FI11905p (Dmel\CG7656), Drosophila melanogaster [Q9VUR4]

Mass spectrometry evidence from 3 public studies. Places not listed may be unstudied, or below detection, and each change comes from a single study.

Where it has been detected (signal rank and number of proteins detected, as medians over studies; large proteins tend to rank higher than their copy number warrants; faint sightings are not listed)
* testis: rank 1800 of 5700 (1 study)
* prepupa: rank 2300 of 6900 (1 study)
* larva: rank 2300 of 5100 (2 studies, 1500 to 3100)